# Mouse bone marrow-derived macrophages 18 h after ingesting heat-killed versus live E. coli (MOI 25)

Mouse bone marrow-derived macrophages were fed either heat-killed or live E. coli at the same multiplicity of infection, and their metabolites were compared after 18 hours by reversed-phase LC-MS in positive ion mode. The bacteria are thymidine-requiring mutants labelled with 13C. The study examines how bacterial viability shapes the way macrophages recycle nutrients from ingested microbes.

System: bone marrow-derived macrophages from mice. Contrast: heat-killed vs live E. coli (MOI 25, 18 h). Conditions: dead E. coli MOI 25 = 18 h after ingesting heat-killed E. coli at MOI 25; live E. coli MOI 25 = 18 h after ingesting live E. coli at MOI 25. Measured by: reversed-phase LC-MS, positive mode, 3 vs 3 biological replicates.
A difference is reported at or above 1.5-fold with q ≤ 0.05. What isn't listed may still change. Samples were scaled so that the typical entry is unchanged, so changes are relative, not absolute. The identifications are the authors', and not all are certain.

Of 77 compounds compared, 4 were higher and 3 lower in “dead E. coli MOI 25” than in “live E. coli MOI 25”.

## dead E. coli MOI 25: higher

| Metabolite | Fold | Same direction in | q |
| --- | --- | --- | --- |
| Thymidine | 2.6× | 3/3 | 0.01 |
| Cytidine | 2.4× | 3/3 | 0.01 |
| Asparagine | 1.7× | 3/3 | 0.01 |
| CAR 3:0 | 1.6× | 3/3 | 0.04 |

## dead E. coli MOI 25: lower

| Name | Fold | Same direction in | q |
| --- | --- | --- | --- |
| Dimethylglycine | 2.2× | 3/3 | 0.01 |
| gamma-Glutamylalanine | 1.9× | 3/3 | 0.01 |
| Aspartic acid | 1.9× | 3/3 | 0.01 |

These differences mainly set the cells fed live bacteria apart: on these metabolites, macrophages given killed bacteria look much like untreated ones. Thymidine is lower after uptake of live bacteria, which fits the thymidine requirement of the strain. Cytidine is also lower, and dimethylglycine and aspartate are higher.